Title: Endoribonuclease LACTB2 (LACTB2), Sus scrofa

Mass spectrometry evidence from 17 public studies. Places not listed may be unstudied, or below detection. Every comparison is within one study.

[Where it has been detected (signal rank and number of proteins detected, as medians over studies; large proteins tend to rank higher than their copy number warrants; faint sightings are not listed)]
liver [rank 570 of 3700 (2 studies, 410 to 740)]
kidney [rank 570 of 3300 (1 study)]
anterior pituitary cells [rank 2000 of 6400 (1 study)]
IPEC-J2 cells (Sus scrofa with Salmonella enterica) [rank 1300 of 2100 (1 study)]
pancreatic ductal organoids [rank 2600 of 8300 (1 study)]
ileum [rank 1700 of 3300 (1 study)]
stomach pylorus [rank 1700 of 3000 (1 study)]
pancreas [rank 2500 of 6500 (2 studies, 2400 to 2700)]
lung [rank 2500 of 6100 (1 study)]
proximal colon [rank 2000 of 3500 (1 study)]
left ventricle [rank 2400 of 5000 (1 study)]
left atrium [rank 2500 of 5200 (1 study)]
longissimus dorsi muscle [rank 2600 of 5100 (1 study)]
right ventricle [rank 2600 of 5000 (1 study)]
heart left ventricle [rank 2300 of 3500 (1 study)]
jejunum [rank 2400 of 3500 (1 study)]
right atrium [rank 2900 of 5200 (1 study)]
granulosa cells [rank 2900 of 4300 (1 study)]
lung [rank 3100 of 4600 (1 study)]
caudate nucleus [rank 3500 of 5100 (1 study)]

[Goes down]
240 days vs 60 days of age — backfat of Ningxiang barrow pigs — 1.5× (n=3)
360 days vs 60 days of age — backfat of Ningxiang barrow pigs — 1.6× (n=3)